**Serine/threonine-protein kinase PAK 3 (Pak3), Rattus norvegicus**

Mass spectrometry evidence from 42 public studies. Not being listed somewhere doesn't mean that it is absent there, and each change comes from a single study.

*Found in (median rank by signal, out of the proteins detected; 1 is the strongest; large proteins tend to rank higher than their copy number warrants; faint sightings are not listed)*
medial amygdala | #520 of 4500 (1 study)
cortical neurons | #610 of 3300 (2 studies, 400 to 830)
neocortex | #680 of 3300 (1 study)
visual cortex | #550 of 1900 (1 study)
hippocampus | #840 of 4200 (10 studies, middle half 640 to 1200)
nucleus accumbens | #1100 of 5900 (2 studies, 770 to 1400)
lateral septum | #870 of 3800 (1 study)
brain | #850 of 3200 (5 studies, 380 to 1800)
frontal cortex | #1900 of 5800 (2 studies, 1600 to 2300)
INS-1 832/13 cells | #1700 of 3200 (1 study)
bone marrow mesenchymal stromal cells | #2600 of 7300 (1 study)
RCS cells | #1800 of 3400 (1 study)
INS-1 cells | #2300 of 5000 (1 study)
medial prefrontal cortex | #2200 of 4500 (1 study)
spinal cord | #2600 of 5500 (4 studies, 1300 to 4000)
trigeminal ganglion | #2800 of 4800 (1 study)
cerebral cortex | #2600 of 3900 (1 study)
cerebellar white matter | #2900 of 4900 (1 study)
neurointermediate lobe of pituitary | #3600 of 7400 (2 studies, 2700 to 4500)
INS-1E cells | #4900 of 10000 (1 study)

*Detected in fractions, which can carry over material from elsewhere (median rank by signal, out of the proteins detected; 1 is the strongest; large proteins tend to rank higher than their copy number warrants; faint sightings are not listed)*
cultured neurons, membranes | #210 of 2300 (1 study)
hippocampus, synaptoneurosomes | #440 of 3800 (1 study)

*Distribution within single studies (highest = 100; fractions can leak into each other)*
fractions of INS-1E cells: cytoplasm 100, whole 40, nucleus 11, membranes 6

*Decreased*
membrane-enriched fraction of rat L6 myoblast cell line differentiated into myotubes; 3 days of differentiation vs undifferentiated myoblasts: 1.3-fold (n=3)
membrane-enriched fraction of rat L6 myoblast cell line differentiated into myotubes; 7-day myotubes vs undifferentiated myoblasts: 1.8-fold (n=3)

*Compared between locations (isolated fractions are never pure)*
Rattus norvegicus INS-1E cells; cytoplasm vs total lysate: 1.8-fold higher (n=3)
Rattus norvegicus INS-1E cells; membrane fraction vs total lysate: 8.5-fold lower (n=3)
Rattus norvegicus INS-1E cells; nucleus vs total lysate: 3.6-fold lower (n=3)

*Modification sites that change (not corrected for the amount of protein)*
S156 phosphorylation (Q62829): differentiated rat L6 myotubes; aripiprazole vs untreated: quantified only in aripiprazole (n=4)
S2 phosphorylation (Q62829): rat cardiac cells in an in vitro model of myocardial hypertrophy and fibrosis; myocardial hypertrophy and fibrosis model vs control: 2.1-fold lower (n=3)
S205 phosphorylation (Q62829): differentiated rat L6 myotubes; aripiprazole vs untreated: 2-fold higher (n=4)